## cup-2 Derlin-1, Caenorhabditis elegans

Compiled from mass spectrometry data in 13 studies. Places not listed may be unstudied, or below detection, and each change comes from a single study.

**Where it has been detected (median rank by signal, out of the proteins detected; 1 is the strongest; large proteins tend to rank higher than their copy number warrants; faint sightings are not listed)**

- L4 larva | #1300 of 6000 (1 study)
- whole organism | #1400 of 4400 (2 studies, 1200 to 1500)
- whole body | #1700 of 5200 (6 studies, 1300 to 2900)
- whole animal | #2100 of 5500 (2 studies, 2100 to 2200)
- larva | #1600 of 3300 (1 study)
- intestine | #1300 of 2100 (1 study)

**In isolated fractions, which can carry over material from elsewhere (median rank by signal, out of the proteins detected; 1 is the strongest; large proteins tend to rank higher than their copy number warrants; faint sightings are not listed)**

- L4 larva, mitochondria | #460 of 5900 (1 study)

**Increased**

- day 6 vs day 0, wild type [insoluble protein aggregates from Caenorhabditis elegans]: 1.9-fold (n=3)

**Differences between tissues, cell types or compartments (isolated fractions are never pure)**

- gonad vs intestine, single-worm tissue [Caenorhabditis elegans]: 3.4-fold lower (n=6)